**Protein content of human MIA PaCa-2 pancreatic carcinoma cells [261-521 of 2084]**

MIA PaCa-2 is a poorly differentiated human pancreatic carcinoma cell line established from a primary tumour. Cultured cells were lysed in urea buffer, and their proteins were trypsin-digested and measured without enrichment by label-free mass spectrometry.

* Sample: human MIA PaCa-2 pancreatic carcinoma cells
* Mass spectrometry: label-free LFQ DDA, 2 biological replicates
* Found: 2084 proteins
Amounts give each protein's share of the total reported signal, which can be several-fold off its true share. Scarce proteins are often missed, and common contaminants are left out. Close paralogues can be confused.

{"rank": 261, "gene": "PLIN3", "description": "Perilipin-3", "share (ppm)": 690}
{"rank": 262, "gene": "TXNDC5", "description": "Thioredoxin domain-containing protein 5", "share (ppm)": 690}
{"rank": 263, "gene": "RPL22", "description": "Large ribosomal subunit protein eL22", "share (ppm)": 680}
{"rank": 264, "gene": "EIF3B", "description": "Eukaryotic translation initiation factor 3 subunit B", "share (ppm)": 680}
{"rank": 265, "gene": "ILF2", "description": "Interleukin enhancer-binding factor 2", "share (ppm)": 680}
{"rank": 266, "gene": "CD44", "description": "CD44 antigen", "share (ppm)": 680}
{"rank": 267, "gene": "RUVBL2", "description": "RuvB-like 2", "share (ppm)": 660}
{"rank": 268, "gene": "DDX17", "description": "Probable ATP-dependent RNA helicase DDX17", "share (ppm)": 660}
{"rank": 269, "gene": "PRKCSH", "description": "Glucosidase 2 subunit beta", "share (ppm)": 660}
{"rank": 270, "gene": "RPL23A", "description": "Large ribosomal subunit protein uL23", "share (ppm)": 660}
{"rank": 271, "gene": "PPP2R1A", "description": "Serine/threonine-protein phosphatase 2A 65 kDa regulatory subunit A alpha isoform", "share (ppm)": 650}
{"rank": 272, "gene": "PRPS1", "description": "Ribose-phosphate pyrophosphokinase 1", "share (ppm)": 650}
{"rank": 273, "gene": "IARS1", "description": "Isoleucine--tRNA ligase, cytoplasmic", "share (ppm)": 650}
{"rank": 274, "gene": "TBCA", "description": "Tubulin-specific chaperone A", "share (ppm)": 650}
{"rank": 275, "gene": "RANBP1", "description": "Ran-specific GTPase-activating protein", "share (ppm)": 650}
{"rank": 276, "gene": "PSMA7", "description": "Proteasome subunit alpha type-7", "share (ppm)": 650}
{"rank": 277, "gene": "TARS1", "description": "Threonine--tRNA ligase 1, cytoplasmic", "share (ppm)": 640}
{"rank": 278, "gene": "ANP32A", "description": "Acidic leucine-rich nuclear phosphoprotein 32 family member A", "share (ppm)": 640}
{"rank": 279, "gene": "RPL15", "description": "Large ribosomal subunit protein eL15", "share (ppm)": 640}
{"rank": 280, "gene": "PCNA", "description": "Proliferating cell nuclear antigen", "share (ppm)": 640}
{"rank": 281, "gene": "H1-2", "description": "Histone H1.2", "share (ppm)": 640}
{"rank": 282, "gene": "RPS28", "description": "Small ribosomal subunit protein eS28", "share (ppm)": 630}
{"rank": 283, "gene": "KARS1", "description": "Lysine--tRNA ligase", "share (ppm)": 630}
{"rank": 284, "gene": "ACADVL", "description": "Very long-chain specific acyl-CoA dehydrogenase, mitochondrial", "share (ppm)": 630}
{"rank": 285, "gene": "TUBB8", "description": "Tubulin beta-8 chain", "share (ppm)": 630}
{"rank": 286, "gene": "HMGB2", "description": "High mobility group protein B2", "share (ppm)": 620}
{"rank": 287, "gene": "EIF3A", "description": "Eukaryotic translation initiation factor 3 subunit A", "share (ppm)": 620}
{"rank": 288, "gene": "NARS1", "description": "Asparagine--tRNA ligase, cytoplasmic", "share (ppm)": 620}
{"rank": 289, "gene": "SHMT2", "description": "Serine hydroxymethyltransferase, mitochondrial", "share (ppm)": 620}
{"rank": 290, "gene": "RPS20", "description": "Small ribosomal subunit protein uS10", "share (ppm)": 610}
{"rank": 291, "gene": "PRDX5", "description": "Peroxiredoxin-5, mitochondrial", "share (ppm)": 610}
{"rank": 292, "gene": "CACYBP", "description": "Calcyclin-binding protein", "share (ppm)": 610}
{"rank": 293, "gene": "PYGL", "description": "Glycogen phosphorylase, liver form", "share (ppm)": 610}
{"rank": 294, "gene": "RPS15A", "description": "Small ribosomal subunit protein uS8", "share (ppm)": 600}
{"rank": 295, "gene": "WARS1", "description": "Tryptophan--tRNA ligase, cytoplasmic", "share (ppm)": 600}
{"rank": 296, "gene": "RPL36", "description": "Large ribosomal subunit protein eL36", "share (ppm)": 600}
{"rank": 297, "gene": "TPM4", "description": "Tropomyosin alpha-4 chain", "share (ppm)": 600}
{"rank": 298, "gene": "SERPINB6", "description": "Serpin B6", "share (ppm)": 590}
{"rank": 299, "gene": "SERBP1", "description": "SERPINE1 mRNA-binding protein 1", "share (ppm)": 590}
{"rank": 300, "gene": "CAD", "description": "Multifunctional protein CAD", "share (ppm)": 580}
{"rank": 301, "gene": "RPS25", "description": "Small ribosomal subunit protein eS25", "share (ppm)": 580}
{"rank": 302, "gene": "LMNB2", "description": "Lamin-B2", "share (ppm)": 580}
{"rank": 303, "gene": "S100A11", "description": "Protein S100-A11", "share (ppm)": 580}
{"rank": 304, "gene": "ACAD9", "description": "Complex I assembly factor ACAD9, mitochondrial", "share (ppm)": 580}
{"rank": 305, "gene": "CAPZB", "description": "F-actin-capping protein subunit beta", "share (ppm)": 580}
{"rank": 306, "gene": "SNRPD2", "description": "Small nuclear ribonucleoprotein Sm D2", "share (ppm)": 580}
{"rank": 307, "gene": "SF3B3", "description": "Splicing factor 3B subunit 3", "share (ppm)": 580}
{"rank": 308, "gene": "PPP1CA", "description": "Serine/threonine-protein phosphatase PP1-alpha catalytic subunit", "share (ppm)": 570}
{"rank": 309, "gene": "RPL9", "description": "Large ribosomal subunit protein uL6", "share (ppm)": 570}
{"rank": 310, "gene": "RPS21", "description": "Small ribosomal subunit protein eS21", "share (ppm)": 570}
{"rank": 311, "gene": "HNRNPAB", "description": "Heterogeneous nuclear ribonucleoprotein A/B", "share (ppm)": 560}
{"rank": 312, "gene": "TRAP1", "description": "Heat shock protein 75 kDa, mitochondrial", "share (ppm)": 560}
{"rank": 313, "gene": "G6PD", "description": "Glucose-6-phosphate 1-dehydrogenase", "share (ppm)": 560}
{"rank": 314, "gene": "C1QBP", "description": "Complement component 1 Q subcomponent-binding protein, mitochondrial", "share (ppm)": 560}
{"rank": 315, "gene": "PGD", "description": "6-phosphogluconate dehydrogenase, decarboxylating", "share (ppm)": 550}
{"rank": 316, "gene": "NACA", "description": "Nascent polypeptide-associated complex subunit alpha, muscle-specific form", "share (ppm)": 550}
{"rank": 317, "gene": "SNRPB/SNRPN", "description": "Small nuclear ribonucleoprotein-associated proteins B and B'", "share (ppm)": 550}
{"rank": 318, "gene": "PSMB1", "description": "Proteasome subunit beta type-1", "share (ppm)": 540}
{"rank": 319, "gene": "RPL30", "description": "Large ribosomal subunit protein eL30", "share (ppm)": 540}
{"rank": 320, "gene": "ACTR3", "description": "Actin-related protein 3", "share (ppm)": 540}
{"rank": 321, "gene": "SERPINB9", "description": "Serpin B9", "share (ppm)": 540}
{"rank": 322, "gene": "NASP", "description": "Nuclear autoantigenic sperm protein", "share (ppm)": 530}
{"rank": 323, "gene": "BLVRB", "description": "Flavin reductase (NADPH)", "share (ppm)": 530}
{"rank": 324, "gene": "RPS27", "description": "Small ribosomal subunit protein eS27", "share (ppm)": 530}
{"rank": 325, "gene": "PRMT1", "description": "Protein arginine N-methyltransferase 1", "share (ppm)": 530}
{"rank": 326, "gene": "DDX3X/DDX3Y", "description": "ATP-dependent RNA helicase DDX3X", "share (ppm)": 530}
{"rank": 327, "gene": "LIMA1", "description": "LIM domain and actin-binding protein 1", "share (ppm)": 530}
{"rank": 328, "gene": "PAK2", "description": "Serine/threonine-protein kinase PAK 2", "share (ppm)": 530}
{"rank": 329, "gene": "PDCD6IP", "description": "Programmed cell death 6-interacting protein", "share (ppm)": 520}
{"rank": 330, "gene": "SRSF3", "description": "Serine/arginine-rich splicing factor 3", "share (ppm)": 520}
{"rank": 331, "gene": "TAGLN2", "description": "Transgelin-2", "share (ppm)": 520}
{"rank": 332, "gene": "RPS7", "description": "Small ribosomal subunit protein eS7", "share (ppm)": 520}
{"rank": 333, "gene": "RBBP7", "description": "Histone-binding protein RBBP7", "share (ppm)": 520}
{"rank": 334, "gene": "IMMT", "description": "MICOS complex subunit MIC60", "share (ppm)": 510}
{"rank": 335, "gene": "PSMA4", "description": "Proteasome subunit alpha type-4", "share (ppm)": 510}
{"rank": 336, "gene": "AK2", "description": "Adenylate kinase 2, mitochondrial", "share (ppm)": 510}
{"rank": 337, "gene": "RPL18A", "description": "Large ribosomal subunit protein eL20", "share (ppm)": 510}
{"rank": 338, "gene": "ATP1A1", "description": "Sodium/potassium-transporting ATPase subunit alpha-1", "share (ppm)": 510}
{"rank": 339, "gene": "RARS1", "description": "Arginine--tRNA ligase, cytoplasmic", "share (ppm)": 510}
{"rank": 340, "gene": "HDLBP", "description": "Vigilin", "share (ppm)": 510}
{"rank": 341, "gene": "PSMD11", "description": "26S proteasome non-ATPase regulatory subunit 11", "share (ppm)": 510}
{"rank": 342, "gene": "FBLN1", "description": "Fibulin-1", "share (ppm)": 500}
{"rank": 343, "gene": "RPL21", "description": "Large ribosomal subunit protein eL21", "share (ppm)": 500}
{"rank": 344, "gene": "NUTF2", "description": "Nuclear transport factor 2", "share (ppm)": 500}
{"rank": 345, "gene": "RPL13A/RPL13AP3", "description": "Large ribosomal subunit protein uL13", "share (ppm)": 500}
{"rank": 346, "gene": "MAP4", "description": "Microtubule-associated protein 4", "share (ppm)": 500}
{"rank": 347, "gene": "LONP1", "description": "Lon protease homolog, mitochondrial", "share (ppm)": 500}
{"rank": 348, "gene": "CAPG", "description": "Macrophage-capping protein", "share (ppm)": 490}
{"rank": 349, "gene": "FARSB", "description": "Phenylalanine--tRNA ligase beta subunit", "share (ppm)": 490}
{"rank": 350, "gene": "PSMA3", "description": "Proteasome subunit alpha type-3", "share (ppm)": 490}
{"rank": 351, "gene": "ACAA2", "description": "3-ketoacyl-CoA thiolase, mitochondrial", "share (ppm)": 490}
{"rank": 352, "gene": "ACO2", "description": "Aconitate hydratase, mitochondrial", "share (ppm)": 490}
{"rank": 353, "gene": "HDGF", "description": "Hepatoma-derived growth factor", "share (ppm)": 490}
{"rank": 354, "gene": "ETFB", "description": "Electron transfer flavoprotein subunit beta", "share (ppm)": 490}
{"rank": 355, "gene": "LTA4H", "description": "Leukotriene A-4 hydrolase", "share (ppm)": 480}
{"rank": 356, "gene": "CS", "description": "Citrate synthase, mitochondrial", "share (ppm)": 480}
{"rank": 357, "gene": "FKBP1A", "description": "Peptidyl-prolyl cis-trans isomerase FKBP1A", "share (ppm)": 480}
{"rank": 358, "gene": "LARS1", "description": "Leucine--tRNA ligase, cytoplasmic", "share (ppm)": 480}
{"rank": 359, "gene": "CAND1", "description": "Cullin-associated NEDD8-dissociated protein 1", "share (ppm)": 470}
{"rank": 360, "gene": "ANXA5", "description": "Annexin A5", "share (ppm)": 470}
{"rank": 361, "gene": "EIF4H", "description": "Eukaryotic translation initiation factor 4H", "share (ppm)": 470}
{"rank": 362, "gene": "AIFM1", "description": "Apoptosis-inducing factor 1, mitochondrial", "share (ppm)": 470}
{"rank": 363, "gene": "TFRC", "description": "Transferrin receptor protein 1", "share (ppm)": 470}
{"rank": 364, "gene": "FKBP3", "description": "Peptidyl-prolyl cis-trans isomerase FKBP3", "share (ppm)": 470}
{"rank": 365, "gene": "RPL8", "description": "Large ribosomal subunit protein uL2", "share (ppm)": 470}
{"rank": 366, "gene": "ARF1/ARF3", "description": "ADP-ribosylation factor 1", "share (ppm)": 470}
{"rank": 367, "gene": "RPS6", "description": "Small ribosomal subunit protein eS6", "share (ppm)": 470}
{"rank": 368, "gene": "SRI", "description": "Sorcin", "share (ppm)": 470}
{"rank": 369, "gene": "TUBA1C", "description": "Tubulin alpha-1C chain", "share (ppm)": 460}
{"rank": 370, "gene": "EIF3I", "description": "Eukaryotic translation initiation factor 3 subunit I", "share (ppm)": 460}
{"rank": 371, "gene": "PSMC2", "description": "26S proteasome regulatory subunit 7", "share (ppm)": 460}
{"rank": 372, "gene": "YARS1", "description": "Tyrosine--tRNA ligase, cytoplasmic", "share (ppm)": 460}
{"rank": 373, "gene": "ALDH1A3", "description": "Retinaldehyde dehydrogenase 3", "share (ppm)": 460}
{"rank": 374, "gene": "DDB1", "description": "DNA damage-binding protein 1", "share (ppm)": 460}
{"rank": 375, "gene": "EIF3C/EIF3CL", "description": "Eukaryotic translation initiation factor 3 subunit C", "share (ppm)": 460}
{"rank": 376, "gene": "ERH", "description": "Enhancer of rudimentary homolog", "share (ppm)": 450}
{"rank": 377, "gene": "TXNL1", "description": "Thioredoxin-like protein 1", "share (ppm)": 450}
{"rank": 378, "gene": "SF3B1", "description": "Splicing factor 3B subunit 1", "share (ppm)": 450}
{"rank": 379, "gene": "RPL26L1", "description": "Ribosomal protein uL24-like", "share (ppm)": 450}
{"rank": 380, "gene": "ANXA11", "description": "Annexin A11", "share (ppm)": 440}
{"rank": 381, "gene": "ATP5PO", "description": "ATP synthase peripheral stalk subunit OSCP, mitochondrial", "share (ppm)": 440}
{"rank": 382, "gene": "RPL24", "description": "Large ribosomal subunit protein eL24", "share (ppm)": 440}
{"rank": 383, "gene": "ECHS1", "description": "Enoyl-CoA hydratase, mitochondrial", "share (ppm)": 440}
{"rank": 384, "gene": "DDX1", "description": "ATP-dependent RNA helicase DDX1", "share (ppm)": 430}
{"rank": 385, "gene": "EIF2S2", "description": "Eukaryotic translation initiation factor 2 subunit 2", "share (ppm)": 430}
{"rank": 386, "gene": "KHDRBS1", "description": "KH domain-containing, RNA-binding, signal transduction-associated protein 1", "share (ppm)": 430}
{"rank": 387, "gene": "ELAVL1", "description": "ELAV-like protein 1", "share (ppm)": 430}
{"rank": 388, "gene": "UBE2N", "description": "Ubiquitin-conjugating enzyme E2 N", "share (ppm)": 430}
{"rank": 389, "gene": "SF3B2", "description": "Splicing factor 3B subunit 2", "share (ppm)": 420}
{"rank": 390, "gene": "HNRNPUL2", "description": "Heterogeneous nuclear ribonucleoprotein U-like protein 2", "share (ppm)": 420}
{"rank": 391, "gene": "SNU13", "description": "NHP2-like protein 1", "share (ppm)": 410}
{"rank": 392, "gene": "CAPZA1", "description": "F-actin-capping protein subunit alpha-1", "share (ppm)": 410}
{"rank": 393, "gene": "DPYSL2", "description": "Dihydropyrimidinase-related protein 2", "share (ppm)": 410}
{"rank": 394, "gene": "GSN", "description": "Gelsolin", "share (ppm)": 410}
{"rank": 395, "gene": "SNRNP70", "description": "U1 small nuclear ribonucleoprotein 70 kDa", "share (ppm)": 410}
{"rank": 396, "gene": "ETFA", "description": "Electron transfer flavoprotein subunit alpha, mitochondrial", "share (ppm)": 410}
{"rank": 397, "gene": "SEPTIN9", "description": "Septin-9", "share (ppm)": 410}
{"rank": 398, "gene": "SUPT16H", "description": "FACT complex subunit SPT16", "share (ppm)": 410}
{"rank": 399, "gene": "CAPZA2", "description": "F-actin-capping protein subunit alpha-2", "share (ppm)": 410}
{"rank": 400, "gene": "RPS5", "description": "Small ribosomal subunit protein uS7", "share (ppm)": 410}
{"rank": 401, "gene": "IDH2", "description": "Isocitrate dehydrogenase [NADP], mitochondrial", "share (ppm)": 410}
{"rank": 402, "gene": "SLC3A2", "description": "Amino acid transporter heavy chain SLC3A2", "share (ppm)": 410}
{"rank": 403, "gene": "SRSF6", "description": "Serine/arginine-rich splicing factor 6", "share (ppm)": 410}
{"rank": 404, "gene": "VPS35", "description": "Vacuolar protein sorting-associated protein 35", "share (ppm)": 400}
{"rank": 405, "gene": "TPR", "description": "Nucleoprotein TPR", "share (ppm)": 400}
{"rank": 406, "gene": "PRPF8", "description": "Pre-mRNA-processing-splicing factor 8", "share (ppm)": 400}
{"rank": 407, "gene": "EIF6", "description": "Eukaryotic translation initiation factor 6", "share (ppm)": 400}
{"rank": 408, "gene": "SRSF7", "description": "Serine/arginine-rich splicing factor 7", "share (ppm)": 400}
{"rank": 409, "gene": "IPO5", "description": "Importin-5", "share (ppm)": 400}
{"rank": 410, "gene": "PHGDH", "description": "D-3-phosphoglycerate dehydrogenase", "share (ppm)": 400}
{"rank": 411, "gene": "MCM6", "description": "DNA replication licensing factor MCM6", "share (ppm)": 400}
{"rank": 412, "gene": "SPTAN1", "description": "Spectrin alpha chain, non-erythrocytic 1", "share (ppm)": 390}
{"rank": 413, "gene": "EFTUD2", "description": "116 kDa U5 small nuclear ribonucleoprotein component", "share (ppm)": 390}
{"rank": 414, "gene": "MCM4", "description": "DNA replication licensing factor MCM4", "share (ppm)": 390}
{"rank": 415, "gene": "UBE2V1", "description": "Ubiquitin-conjugating enzyme E2 variant 1", "share (ppm)": 390}
{"rank": 416, "gene": "GCN1", "description": "Stalled ribosome sensor GCN1", "share (ppm)": 390}
{"rank": 417, "gene": "NUDC", "description": "Nuclear migration protein nudC", "share (ppm)": 390}
{"rank": 418, "gene": "PRPF19", "description": "Pre-mRNA-processing factor 19", "share (ppm)": 390}
{"rank": 419, "gene": "PCK2", "description": "Phosphoenolpyruvate carboxykinase [GTP], mitochondrial", "share (ppm)": 390}
{"rank": 420, "gene": "NAP1L1", "description": "Nucleosome assembly protein 1-like 1", "share (ppm)": 390}
{"rank": 421, "gene": "COPA", "description": "Coatomer subunit alpha", "share (ppm)": 390}
{"rank": 422, "gene": "SLIRP", "description": "SRA stem-loop-interacting RNA-binding protein, mitochondrial", "share (ppm)": 390}
{"rank": 423, "gene": "PSMB5", "description": "Proteasome subunit beta type-5", "share (ppm)": 390}
{"rank": 424, "gene": "GLRX3", "description": "Glutaredoxin-3", "share (ppm)": 380}
{"rank": 425, "gene": "UQCRC1", "description": "Cytochrome b-c1 complex subunit 1, mitochondrial", "share (ppm)": 380}
{"rank": 426, "gene": "CTSD", "description": "Cathepsin D", "share (ppm)": 380}
{"rank": 427, "gene": "SSRP1", "description": "FACT complex subunit SSRP1", "share (ppm)": 380}
{"rank": 428, "gene": "FBL", "description": "rRNA 2'-O-methyltransferase fibrillarin", "share (ppm)": 380}
{"rank": 429, "gene": "FUBP1", "description": "Far upstream element-binding protein 1", "share (ppm)": 380}
{"rank": 430, "gene": "MYH10", "description": "Myosin-10", "share (ppm)": 380}
{"rank": 431, "gene": "RCN1", "description": "Reticulocalbin-1", "share (ppm)": 370}
{"rank": 432, "gene": "SUMO2", "description": "Small ubiquitin-related modifier 2", "share (ppm)": 370}
{"rank": 433, "gene": "PSMC6", "description": "26S proteasome regulatory subunit 10B", "share (ppm)": 370}
{"rank": 434, "gene": "MCM3", "description": "DNA replication licensing factor MCM3", "share (ppm)": 370}
{"rank": 435, "gene": "ECH1", "description": "Delta(3,5)-Delta(2,4)-dienoyl-CoA isomerase, mitochondrial", "share (ppm)": 370}
{"rank": 436, "gene": "IGF2BP3", "description": "Insulin-like growth factor 2 mRNA-binding protein 3", "share (ppm)": 370}
{"rank": 437, "gene": "CANX", "description": "Calnexin", "share (ppm)": 370}
{"rank": 438, "gene": "SF3A1", "description": "Splicing factor 3A subunit 1", "share (ppm)": 370}
{"rank": 439, "gene": "TUBB3", "description": "Tubulin beta-3 chain", "share (ppm)": 370}
{"rank": 440, "gene": "ASMTL", "description": "Probable bifunctional dTTP/UTP pyrophosphatase/methyltransferase protein", "share (ppm)": 370}
{"rank": 441, "gene": "MAPRE1", "description": "Microtubule-associated protein RP/EB family member 1", "share (ppm)": 370}
{"rank": 442, "gene": "SEPTIN2", "description": "Septin-2", "share (ppm)": 370}
{"rank": 443, "gene": "SNRPD3", "description": "Small nuclear ribonucleoprotein Sm D3", "share (ppm)": 360}
{"rank": 444, "gene": "EIF5", "description": "Eukaryotic translation initiation factor 5", "share (ppm)": 360}
{"rank": 445, "gene": "RALY", "description": "RNA-binding protein Raly", "share (ppm)": 360}
{"rank": 446, "gene": "PSMB6", "description": "Proteasome subunit beta type-6", "share (ppm)": 360}
{"rank": 447, "gene": "JPT1", "description": "Jupiter microtubule associated homolog 1", "share (ppm)": 360}
{"rank": 448, "gene": "GTF2I", "description": "General transcription factor II-I", "share (ppm)": 360}
{"rank": 449, "gene": "SMS", "description": "Spermine synthase", "share (ppm)": 360}
{"rank": 450, "gene": "RPL23", "description": "Large ribosomal subunit protein uL14", "share (ppm)": 360}
{"rank": 451, "gene": "STRAP", "description": "Serine-threonine kinase receptor-associated protein", "share (ppm)": 360}
{"rank": 452, "gene": "ACTR2", "description": "Actin-related protein 2", "share (ppm)": 360}
{"rank": 453, "gene": "CNBP", "description": "CCHC-type zinc finger nucleic acid binding protein", "share (ppm)": 350}
{"rank": 454, "gene": "PFKP", "description": "ATP-dependent 6-phosphofructokinase, platelet type", "share (ppm)": 350}
{"rank": 455, "gene": "VARS1", "description": "Valine--tRNA ligase", "share (ppm)": 350}
{"rank": 456, "gene": "RHOA", "description": "Transforming protein RhoA", "share (ppm)": 350}
{"rank": 457, "gene": "RCC2", "description": "Protein RCC2", "share (ppm)": 350}
{"rank": 458, "gene": "RAD23B", "description": "UV excision repair protein RAD23 homolog B", "share (ppm)": 350}
{"rank": 459, "gene": "CBX3", "description": "Chromobox protein homolog 3", "share (ppm)": 350}
{"rank": 460, "gene": "CALU", "description": "Calumenin", "share (ppm)": 350}
{"rank": 461, "gene": "RAC1/RAC3", "description": "Ras-related C3 botulinum toxin substrate 1", "share (ppm)": 350}
{"rank": 462, "gene": "SRSF2", "description": "Serine/arginine-rich splicing factor 2", "share (ppm)": 350}
{"rank": 463, "gene": "OTUB1", "description": "Ubiquitin thioesterase OTUB1", "share (ppm)": 350}
{"rank": 464, "gene": "CTTN", "description": "Src substrate cortactin", "share (ppm)": 350}
{"rank": 465, "gene": "S100A10", "description": "Protein S100-A10", "share (ppm)": 340}
{"rank": 466, "gene": "TMPO", "description": "Lamina-associated polypeptide 2, isoform alpha", "share (ppm)": 340}
{"rank": 467, "gene": "GSPT1", "description": "Eukaryotic peptide chain release factor GTP-binding subunit ERF3A", "share (ppm)": 340}
{"rank": 468, "gene": "PSMB2", "description": "Proteasome subunit beta type-2", "share (ppm)": 340}
{"rank": 469, "gene": "HNRNPR", "description": "Heterogeneous nuclear ribonucleoprotein R", "share (ppm)": 340}
{"rank": 470, "gene": "XPO7", "description": "Exportin-7", "share (ppm)": 340}
{"rank": 471, "gene": "PSMC5", "description": "26S proteasome regulatory subunit 8", "share (ppm)": 340}
{"rank": 472, "gene": "CAPNS1", "description": "Calpain small subunit 1", "share (ppm)": 340}
{"rank": 473, "gene": "FH", "description": "Fumarate hydratase, mitochondrial", "share (ppm)": 340}
{"rank": 474, "gene": "DSTN", "description": "Destrin", "share (ppm)": 340}
{"rank": 475, "gene": "MCM7", "description": "DNA replication licensing factor MCM7", "share (ppm)": 340}
{"rank": 476, "gene": "KIF5B", "description": "Kinesin-1 heavy chain", "share (ppm)": 330}
{"rank": 477, "gene": "TNPO1", "description": "Transportin-1", "share (ppm)": 330}
{"rank": 478, "gene": "DLD", "description": "Dihydrolipoyl dehydrogenase, mitochondrial", "share (ppm)": 330}
{"rank": 479, "gene": "PPP2CA", "description": "Serine/threonine-protein phosphatase 2A catalytic subunit alpha isoform", "share (ppm)": 330}
{"rank": 480, "gene": "ETF1", "description": "Eukaryotic peptide chain release factor subunit 1", "share (ppm)": 330}
{"rank": 481, "gene": "SEPTIN7", "description": "Septin-7", "share (ppm)": 330}
{"rank": 482, "gene": "MCM2", "description": "DNA replication licensing factor MCM2", "share (ppm)": 330}
{"rank": 483, "gene": "AP2B1", "description": "AP-2 complex subunit beta", "share (ppm)": 330}
{"rank": 484, "gene": "RTCB", "description": "RNA-splicing ligase RtcB homolog", "share (ppm)": 330}
{"rank": 485, "gene": "SLC25A3", "description": "Solute carrier family 25 member 3", "share (ppm)": 330}
{"rank": 486, "gene": "IPO7", "description": "Importin-7", "share (ppm)": 330}
{"rank": 487, "gene": "MCM5", "description": "DNA replication licensing factor MCM5", "share (ppm)": 320}
{"rank": 488, "gene": "ATP5F1C", "description": "ATP synthase F(1) complex subunit gamma, mitochondrial", "share (ppm)": 320}
{"rank": 489, "gene": "DDT/DDTL", "description": "D-dopachrome decarboxylase", "share (ppm)": 320}
{"rank": 490, "gene": "PSMC3", "description": "26S proteasome regulatory subunit 6A", "share (ppm)": 320}
{"rank": 491, "gene": "UBE2L3", "description": "Ubiquitin-conjugating enzyme E2 L3", "share (ppm)": 320}
{"rank": 492, "gene": "RSL1D1", "description": "Ribosomal L1 domain-containing protein 1", "share (ppm)": 320}
{"rank": 493, "gene": "DEK", "description": "Protein DEK", "share (ppm)": 320}
{"rank": 494, "gene": "KTN1", "description": "Kinectin", "share (ppm)": 320}
{"rank": 495, "gene": "RBM14", "description": "RNA-binding protein 14", "share (ppm)": 320}
{"rank": 496, "gene": "RPS26/RPS26P11", "description": "Small ribosomal subunit protein eS26", "share (ppm)": 320}
{"rank": 497, "gene": "PDCD5", "description": "Programmed cell death protein 5", "share (ppm)": 320}
{"rank": 498, "gene": "RPL38", "description": "Large ribosomal subunit protein eL38", "share (ppm)": 320}
{"rank": 499, "gene": "U2AF2", "description": "Splicing factor U2AF 65 kDa subunit", "share (ppm)": 320}
{"rank": 500, "gene": "SUB1", "description": "Activated RNA polymerase II transcriptional coactivator p15", "share (ppm)": 310}
{"rank": 501, "gene": "RPS17", "description": "Small ribosomal subunit protein eS17", "share (ppm)": 310}
{"rank": 502, "gene": "AP1B1", "description": "AP-1 complex subunit beta-1", "share (ppm)": 310}
{"rank": 503, "gene": "CORO1C", "description": "Coronin-1C", "share (ppm)": 310}
{"rank": 504, "gene": "RPL28", "description": "Large ribosomal subunit protein eL28", "share (ppm)": 310}
{"rank": 505, "gene": "EIF5B", "description": "Eukaryotic translation initiation factor 5B", "share (ppm)": 310}
{"rank": 506, "gene": "SNRNP200", "description": "U5 small nuclear ribonucleoprotein 200 kDa helicase", "share (ppm)": 310}
{"rank": 507, "gene": "COPB2", "description": "Coatomer subunit beta'", "share (ppm)": 310}
{"rank": 508, "gene": "ADIRF", "description": "Adipogenesis regulatory factor", "share (ppm)": 310}
{"rank": 509, "gene": "GGCT", "description": "Gamma-glutamylcyclotransferase", "share (ppm)": 310}
{"rank": 510, "gene": "EIF4A3", "description": "Eukaryotic initiation factor 4A-III", "share (ppm)": 310}
{"rank": 511, "gene": "ELOB", "description": "Elongin-B", "share (ppm)": 300}
{"rank": 512, "gene": "CNN2", "description": "Calponin-2", "share (ppm)": 300}
{"rank": 513, "gene": "SNRPF", "description": "Small nuclear ribonucleoprotein F", "share (ppm)": 300}
{"rank": 514, "gene": "RPL14", "description": "Large ribosomal subunit protein eL14", "share (ppm)": 300}
{"rank": 515, "gene": "NANS", "description": "N-acetylneuraminate-9-phosphate synthase", "share (ppm)": 300}
{"rank": 516, "gene": "PUF60", "description": "Poly(U)-binding-splicing factor PUF60", "share (ppm)": 300}
{"rank": 517, "gene": "UPF1", "description": "Regulator of nonsense transcripts 1", "share (ppm)": 300}
{"rank": 518, "gene": "MYOF", "description": "Myoferlin", "share (ppm)": 300}
{"rank": 519, "gene": "FABP5", "description": "Fatty acid-binding protein 5", "share (ppm)": 300}
{"rank": 520, "gene": "PNP", "description": "Purine nucleoside phosphorylase", "share (ppm)": 300}
{"rank": 521, "gene": "GOT1", "description": "Aspartate aminotransferase, cytoplasmic", "share (ppm)": 300}